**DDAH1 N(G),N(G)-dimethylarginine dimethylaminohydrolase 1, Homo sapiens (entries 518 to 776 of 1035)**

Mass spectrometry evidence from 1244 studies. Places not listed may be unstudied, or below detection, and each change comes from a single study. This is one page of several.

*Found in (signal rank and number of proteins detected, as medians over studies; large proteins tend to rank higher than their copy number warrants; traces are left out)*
melanoma tumor  rank 1300 of 2700 (1 study)
LM2 cells  rank 2100 of 7400 (1 study)
cancer cell lines  rank 2100 of 6900 (2 studies, 1200 to 3000)
NCI-H2030 cells  rank 1900 of 5600 (2 studies)
cytotrophoblast progenitor cells  rank 1300 of 2900 (1 study)
stem cell-derived cardiomyocyte aggregates  rank 1600 of 4000 (1 study)
pelvis bone marrow  rank 1900 of 5500 (1 study)
iPSC-derived endothelial cells  rank 2100 of 6700 (1 study)
OE33 cells  rank 1700 of 4600 (2 studies, 940 to 2500)
BT-549 cells  rank 1900 of 5900 (4 studies, 870 to 2900)
subcutaneous adipose tissue  rank 1600 of 3900 (3 studies, 1000 to 1700)
hepatocyte-like cells  rank 1400 of 3300 (1 study)
metastatic pancreatic ductal adenocarcinoma tumor  rank 2100 of 7000 (1 study)
iPS cells  rank 2100 of 7100 (2 studies, 1500 to 2800)
SUIT-2 cells  rank 1200 of 2300 (2 studies, 1000 to 1400)
SQ20B cells  rank 1400 of 3200 (1 study)
cardiac fibroblasts  rank 1400 of 3200 (2 studies, 1200 to 1600)
appendix  rank 1200 of 2000 (1 study)
MKL-1 cells (Homo sapiens with Merkel cell polyomavirus)  rank 1600 of 3900 (1 study)
bile duct  rank 1400 of 2800 (2 studies, 440 to 2300)
tumor pericytes  rank 1900 of 5600 (1 study)
SiHa cells (Homo sapiens with Human papillomavirus type 16)  rank 1600 of 3900 (1 study)
ECRF24 cells  rank 1500 of 3300 (1 study)
ovarian clear cell carcinoma cells  rank 2000 of 6100 (1 study)
H9 embryonic stem cells  rank 1800 of 4600 (1 study)
MM.1S cells  rank 1900 of 5400 (7 studies, 1100 to 2800)
U2OS cells  rank 1900 of 5400 (17 studies, middle half 1600 to 2200)
OV81.2 cells  rank 2200 of 7200 (1 study)
NCI-H660 cells  rank 2600 of 9500 (1 study)
cultured cancer cells  rank 2400 of 8300 (1 study)
JSQ-3 cells  rank 1500 of 3300 (1 study)
neural stem cell spheroids  rank 1400 of 2600 (1 study)
stratum corneum  rank 1600 of 3500 (1 study)
giant cell tumor of bone cells  rank 2200 of 7000 (1 study)
RCC4 cells  rank 2100 of 6300 (1 study)
neutrophils  rank 1700 of 3900 (2 studies, 1400 to 2000)
293T cells  rank 2000 of 5400 (2 studies, 1500 to 2500)
SCC13 cells  rank 1800 of 4400 (1 study)
cultured breast cell line  rank 2300 of 6900 (1 study)
BxPC-3 cells  rank 1600 of 3300 (3 studies, 910 to 1600)
WPMY-1 cells  rank 1500 of 3100 (1 study)
uterine fluid  rank 1300 of 2400 (1 study)
LS1034 cells  rank 2500 of 7900 (1 study)
H1792 cells  rank 1500 of 2900 (1 study)
293T cells (Homo sapiens with Severe acute respiratory syndrome coronavirus 2)  rank 2400 of 7600 (1 study)
H1944 cells  rank 1400 of 2700 (1 study)
glioblastoma primary cells  rank 1600 of 3200 (1 study)
osteoblasts  rank 2400 of 7100 (1 study)
PEO1 cells  rank 2200 of 6300 (1 study)
embryonic stem cells  rank 2400 of 7200 (5 studies, 890 to 4600)
DAOY cells  rank 2200 of 5900 (2 studies, 1400 to 3000)
right ventricle myocardium  rank 1500 of 2600 (1 study)
Mast97 cells  rank 2700 of 8700 (1 study)
Hs 578T cells  rank 2100 of 5500 (1 study)
Huh7 cells  rank 2500 of 7400 (9 studies, middle half 1800 to 3000)
RD cells (Homo sapiens with Enterovirus A71)  rank 1500 of 2600 (1 study)
SKM-1 cells  rank 2300 of 6000 (1 study)
OMM2.5 cells  rank 1700 of 3400 (1 study)
esophageal epithelium  rank 1500 of 2500 (1 study)
UM-UC-3 cells  rank 2100 of 5200 (1 study)
A549 cells (Homo sapiens with Severe acute respiratory syndrome coronavirus 2)  rank 2200 of 5500 (2 studies, 2200 to 2300)
HCT116 cells  rank 2200 of 5400 (31 studies, middle half 1800 to 2700)
BE(2)-C cells  rank 2200 of 5400 (2 studies, 1400 to 3000)
A549 cells  rank 2400 of 6300 (22 studies, middle half 2000 to 3700)
MCF-7 cells  rank 2400 of 6400 (19 studies, middle half 1800 to 2900)
iPSC-derived cardiomyocyte differentiation culture  rank 2000 of 4400 (1 study)
hepatic progenitor cells  rank 1800 of 3400 (1 study)
PeTa cells  rank 1900 of 3700 (1 study)
adipocytes  rank 1900 of 3700 (2 studies, 1100 to 2700)
3D bone model  rank 1800 of 3300 (1 study)
SK-MEL-147 cells  rank 2800 of 8000 (1 study)
LN-18 cells  rank 1500 of 2300 (1 study)
trophectoderm stem cells  rank 1700 of 3000 (1 study)
carotid atherosclerotic plaque  rank 1700 of 3000 (2 studies, 980 to 2500)
NCI-H1650 cells  rank 1800 of 3300 (1 study)
HFF-1 cells (Homo sapiens with Monkeypox virus)  rank 1800 of 3000 (1 study)
NCH82 cells  rank 1600 of 2600 (1 study)
osteosarcoma cells  rank 2700 of 7100 (1 study)
SW480 and SW620 cells  rank 1900 of 3700 (1 study)
143B cells  rank 2200 of 4500 (1 study)
QH cells  rank 1900 of 3500 (1 study)
vertebra  rank 2500 of 5700 (1 study)
2102Ep cells  rank 1800 of 3200 (1 study)
MCF7 and T47D cells  rank 2800 of 7400 (1 study)
ERα-CALUX cells  rank 2200 of 4700 (1 study)
1BR3-hTERT cells  rank 2800 of 7400 (1 study)
HPNE cells  rank 2300 of 4900 (1 study)
skull  rank 2400 of 5100 (1 study)
Caki-1 cells  rank 1800 of 2800 (2 studies, 1500 to 2000)
iPSC-derived cardiac cells  rank 2800 of 6800 (1 study)
myocardium  rank 1800 of 2800 (1 study)
leukemic stem/progenitor cells  rank 3000 of 7800 (1 study)
bone marrow mesenchymal stem cells  rank 2500 of 5500 (2 studies, 2400 to 2700)
H1975 cells  rank 1900 of 3000 (1 study)
blood neutrophils  rank 2200 of 4200 (4 studies, 1900 to 2900)
Huh7 cells (Homo sapiens with SARS coronavirus)  rank 2800 of 6500 (1 study)
DU145 cells  rank 2700 of 6200 (2 studies, 1700 to 3800)
proximal tubular epithelial cells  rank 2800 of 6400 (1 study)
SCC61 cells  rank 2000 of 3300 (1 study)
pluripotent stem cells  rank 2600 of 5600 (1 study)
olfactory neuroepithelial cells  rank 1900 of 2900 (1 study)
Flp-In T-REx 293 cells  rank 3200 of 8300 (1 study)
PC-3 and PC-3M cells  rank 1800 of 2600 (1 study)
Caki-2 cells  rank 2000 of 3300 (1 study)
diffuse intrinsic pontine glioma cells  rank 2200 of 3800 (1 study)
hESC-derived organoids  rank 3000 of 7200 (1 study)
WaGa cells (Homo sapiens with Merkel cell polyomavirus)  rank 2200 of 4000 (1 study)
NCI-H1975 cells  rank 2600 of 5500 (2 studies, 2100 to 3200)
cardiac microtissue  rank 2100 of 3300 (1 study)
KBM-7 cells  rank 3100 of 7500 (1 study)
MelJuSo cells  rank 3000 of 6700 (1 study)
CHME3 cells  rank 2200 of 3800 (1 study)
LUHMES cells  rank 2500 of 4700 (2 studies, 2200 to 2900)
induced hepatocytes  rank 2800 of 5900 (1 study)
keratinocytes  rank 2400 of 4200 (4 studies, 1900 to 2700)
MCF10A cells  rank 3100 of 7200 (5 studies, 1400 to 3500)
fibroblasts (Homo sapiens with Murine respirovirus)  rank 3200 of 7300 (1 study)
Huh7 xenograft tumor (Homo sapiens with Mus musculus)  rank 2400 of 4400 (1 study)
A549 cells (Homo sapiens with Influenza A virus)  rank 3100 of 7100 (4 studies, 2400 to 4500)
MCF7-TR cells  rank 2100 of 3100 (1 study)
THP-1 cells  rank 2900 of 6100 (7 studies, 2400 to 3800)
HMy2.C1R cells  rank 3300 of 7700 (1 study)
pleura  rank 2800 of 5500 (1 study)
A549-ACE2 cells  rank 2700 of 5100 (3 studies, 2000 to 3500)
pelvis  rank 2800 of 5400 (1 study)
SKOV3-IP1 cells  rank 3100 of 6300 (1 study)
CD34+ hematopoietic stem/progenitor cells  rank 3200 of 7000 (1 study)
A549-hACE2 cells (Homo sapiens with Severe acute respiratory syndrome coronavirus 2)  rank 3200 of 6700 (1 study)
right atrial appendage  rank 2400 of 3900 (1 study)
A549-hACE2 cells  rank 3200 of 6700 (1 study)
MEL202 R625G-DEG cells  rank 3500 of 7900 (1 study)
hepatic stellate cells  rank 3200 of 6400 (1 study)
A375 cells  rank 3200 of 6200 (10 studies, middle half 2700 to 3700)
TIG-3 cells  rank 3400 of 6700 (1 study)
A549-ACE2 cells (Homo sapiens with Severe acute respiratory syndrome coronavirus 2)  rank 3000 of 5200 (3 studies, 1900 to 3200)
THP-1 macrophages (Homo sapiens with Vaccinia virus)  rank 3600 of 7200 (1 study)
pericytes (Homo sapiens with Severe acute respiratory syndrome coronavirus 2)  rank 3400 of 6500 (1 study)
A549 cells (Homo sapiens with Influenza B virus)  rank 3100 of 5300 (1 study)
melanoma  rank 3700 of 7300 (3 studies, 1300 to 4900)
pericytes (Homo sapiens with Human immunodeficiency virus 1 with Severe acute respiratory syndrome coronavirus 2)  rank 3500 of 6500 (1 study)
SUM159PT cells  rank 3300 of 5600 (5 studies, 2400 to 3700)
A549-ACE2 cells (Homo sapiens with Severe acute respiratory syndrome-related coronavirus)  rank 3000 of 4800 (1 study)
HSMM-C3 cells  rank 2800 of 4100 (1 study)
RH36 cells  rank 2900 of 4300 (1 study)
SET-2 cells  rank 3400 of 5900 (1 study)
Huh7 cells (Homo sapiens with MERS coronavirus)  rank 3800 of 6900 (1 study)
pericytes  rank 3700 of 6500 (1 study)
KM12L4a cells  rank 3500 of 5600 (1 study)
skin organoid epidermis  rank 4000 of 7100 (1 study)
THP-1 macrophages  rank 3600 of 5500 (4 studies, 3100 to 3800)
A-498 cells  rank 4300 of 7400 (1 study)
SK-MEL-28 cells  rank 5200 of 11000 (1 study)
A375R cells  rank 3800 of 5600 (1 study)
OPM-2 cells  rank 4600 of 8100 (1 study)
U-87 MG cells  rank 4400 of 7400 (1 study)
K562 cells  rank 4000 of 5800 (1 study)
MOLT-4 cells  rank 4100 of 6100 (1 study)
WM239A cells  rank 4400 of 7200 (1 study)
K029A cells  rank 4300 of 6600 (1 study)
trophectoderm-like cells  rank 5100 of 8600 (1 study)
A549 cells (Homo sapiens with Simian adenovirus Y25 with Severe acute respiratory syndrome coronavirus 2)  rank 4400 of 6400 (1 study)
OV231 cells  rank 5000 of 7200 (1 study)
iPSC-derived macrophages  rank 5900 of 9100 (1 study)

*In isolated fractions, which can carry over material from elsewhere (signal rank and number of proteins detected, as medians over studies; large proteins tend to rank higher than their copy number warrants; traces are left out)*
brain, total lysate  rank 26 of 1100 (1 study)
retina, lysis buffer extract  rank 62 of 4400 (1 study)
hippocampus, lysis buffer extract  rank 79 of 4300 (1 study)
retina, RIPA buffer extract  rank 83 of 4600 (1 study)
frontal cortex, aggregate-depleted supernatant  rank 51 of 1500 (1 study)
frontal cortex, high-speed pellet  rank 43 of 1100 (1 study)
spinal cord, synaptoneurosomes  rank 120 of 5500 (1 study)
brain, sarkosyl-insoluble fraction  rank 84 of 2500 (1 study)
seminal plasma, extracellular vesicles  rank 96 of 2200 (1 study)
Brodmann area 39 cortex, sarkosyl-insoluble fraction  rank 79 of 1200 (1 study)
iPSC-derived astrocytes, extracellular vesicles  rank 180 of 3600 (1 study)
SW480 cells, culture medium  rank 220 of 5100 (1 study)
cerebral cortex, synaptoneurosomes  rank 230 of 5400 (1 study)
white matter, extracellular vesicles  rank 190 of 3500 (1 study)
iPSC-derived motor neurons, synaptosomes  rank 200 of 3300 (1 study)
iPSC-derived astrocytes, extracellular vesicles (Homo sapiens with JC polyomavirus)  rank 220 of 3600 (1 study)
brain, extracellular vesicles  rank 210 of 2400 (2 studies, 200 to 220)
lens, urea-insoluble fraction  rank 87 of 400 (1 study)
iPSC-derived astrocytes, culture medium  rank 250 of 3100 (1 study)
H522 cells, culture medium  rank 170 of 1300 (1 study)
MDA-MB-231 cells, cytosol  rank 320 of 4200 (1 study)
hippocampus, RIPA buffer extract  rank 320 of 4200 (1 study)
brain white matter, myelin  rank 340 of 4600 (1 study)
frontal cortex, sarkosyl-insoluble fraction  rank 190 of 1400 (2 studies, 95 to 280)
angular gyrus, Sarkosyl-soluble fraction  rank 320 of 4000 (1 study)
LAPC-4 cells, extracellular vesicles  rank 390 of 5600 (1 study)
RKO cells, culture medium  rank 240 of 2200 (1 study)
substantia nigra pars compacta, neuromelanin granules  rank 180 of 1200 (1 study)
prefrontal cortex, large extracellular vesicles  rank 180 of 1100 (1 study)
LS1034 cells, culture medium  rank 410 of 5700 (1 study)
LoVo cells, culture medium  rank 250 of 2100 (1 study)
HT-29 cells, culture medium  rank 270 of 2200 (1 study)
BxPC-3 cells, culture medium  rank 300 of 2600 (1 study)
caudate nucleus, extracellular vesicles  rank 180 of 840 (1 study)
blood, depleted of abundant proteins  rank 200 of 1100 (1 study)
glioblastoma cells, culture medium  rank 300 of 2300 (2 studies, 230 to 370)
NB-EBC1 cells, plasma membrane  rank 440 of 5000 (1 study)
primary hepatocytes, culture medium  rank 180 of 870 (1 study)
substantia nigra, synaptosomes  rank 210 of 1100 (1 study)
pancreatic ductal adenocarcinoma cells, secretome  rank 370 of 3100 (1 study)
urine, extracellular vesicles  rank 280 of 1700 (5 studies, 230 to 390)
COLO 205 cells, culture medium  rank 320 of 2200 (1 study)
bronchoalveolar lavage fluid, depleted of abundant proteins  rank 240 of 1200 (2 studies, 92 to 380)
tumoroids, culture medium  rank 190 of 760 (1 study)
DOK cells, migrasomes  rank 350 of 2300 (1 study)
fetal cortex cerebroids, cellular CHAPS-soluble fraction  rank 380 of 2700 (1 study)
HPDE cells, culture medium  rank 330 of 2000 (1 study)
foreskin fibroblasts, cytoplasm  rank 600 of 5900 (1 study)
brain microvascular endothelial cells, culture medium  rank 340 of 1700 (1 study)
HEK293F cells, cytoplasm  rank 640 of 5700 (1 study)
liver, S9 fraction  rank 250 of 850 (1 study)
prefrontal cortex, extracellular vesicles  rank 250 of 820 (1 study)
PANC-1 cells, culture medium  rank 410 of 2200 (2 studies, 400 to 420)
HUVEC, culture medium  rank 490 of 3100 (1 study)
neuroblastoma xenograft, plasma membrane  rank 580 of 4300 (1 study)
KM12L4a cells, culture medium  rank 470 of 2700 (1 study)
COLO 205 cells, extracellular vesicles  rank 410 of 2100 (1 study)
MDA-MB-231 cells, extracellular vesicles  rank 400 of 1900 (2 studies, 310 to 480)
HEK293T cells, extracellular vesicles  rank 590 of 4200 (1 study)
MCF10A cells, extracellular vesicles  rank 300 of 1000 (1 study)
substantia nigra, neuromelanin granules  rank 400 of 1800 (1 study)
NGP cells, plasma membrane  rank 730 of 5500 (1 study)
MDA-MB-231 cells, culture medium  rank 520 of 2700 (3 studies, 210 to 540)
fibroblasts, culture medium  rank 430 of 1700 (1 study)
Caco-2 cells, culture medium  rank 470 of 2100 (2 studies, 380 to 560)
dental pulp stem cells, culture medium  rank 500 of 2300 (1 study)
PANC-1 cells, extracellular vesicles  rank 560 of 2500 (1 study)
Ewing sarcoma xenograft tumors, plasma membrane (Homo sapiens with Mus musculus)  rank 490 of 1800 (1 study)
MDA-MB-231 cells, sheddome supernatant  rank 520 of 2100 (1 study)
LoVo cells, extracellular vesicles  rank 520 of 2000 (1 study)
cancer-associated fibroblasts, culture medium  rank 750 of 4100 (1 study)
umbilical vein endothelial cells, mitochondria (Homo sapiens with Acinetobacter baumannii)  rank 600 of 2600 (1 study)
angular gyrus, sarkosyl-insoluble fraction  rank 1000 of 7500 (1 study)
HT-29 cells, extracellular vesicles  rank 580 of 2300 (1 study)
MIA PaCa-2 cells, culture medium  rank 620 of 2600 (2 studies, 600 to 630)
middle frontal gyrus, membranes  rank 500 of 1700 (1 study)
liver, RIPA-soluble fraction  rank 580 of 2200 (1 study)
glomerulus, cellular fraction  rank 580 of 2300 (1 study)
vascular smooth muscle cells, extracellular vesicles  rank 760 of 3900 (1 study)
HEK293 cells, soluble fraction  rank 810 of 4300 (1 study)
MDA-MB-231 cells, membranes  rank 810 of 4300 (1 study)
SH-SY5Y cells, mitochondria  rank 680 of 3000 (1 study)
bone marrow mesenchymal stromal cells, culture medium  rank 550 of 1900 (1 study)
pancreatic cancer cell lines, culture medium  rank 820 of 4100 (1 study)
HEK293F cells, cytosol  rank 680 of 2900 (1 study)
myotubes, culture medium  rank 630 of 2500 (1 study)
SUIT-2 cells, culture medium  rank 560 of 1900 (1 study)
nasal epithelial cells, mucus  rank 810 of 4000 (1 study)
HEK293 cells, cytosol  rank 770 of 3500 (1 study)
colorectal cancer organoids, culture medium  rank 800 of 3700 (1 study)
WI-26 fibroblasts, culture medium  rank 590 of 2000 (1 study)
trophectoderm stem cells, extracellular vesicles  rank 640 of 2300 (1 study)
NLF cells, plasma membrane  rank 900 of 4300 (1 study)
colorectal cancer cell lines, culture medium  rank 880 of 4100 (1 study)
lung cancer cell lines, culture medium  rank 880 of 4100 (1 study)
IMR-5 cells, plasma membrane  rank 920 of 4500 (1 study)